**arl15b, ADP-ribosylation factor-like 15b, Danio rerio**

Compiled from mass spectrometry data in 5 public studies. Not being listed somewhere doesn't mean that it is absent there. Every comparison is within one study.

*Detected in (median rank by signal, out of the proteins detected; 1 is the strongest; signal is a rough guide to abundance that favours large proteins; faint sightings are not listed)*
- embryo | #2400 of 7700 (1 study)
- larva | #2800 of 6000 (1 study)
- larval trunk | #3600 of 5700 (1 study)
- atrium | #3700 of 5300 (1 study)
- PAC2 cells | #4400 of 6400 (1 study)

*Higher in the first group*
- day 28 (late stationary phase) vs day 4 (early exponential phase) — zebrafish PAC2 embryonic cell line cultured cells — 1.8-fold (n=3)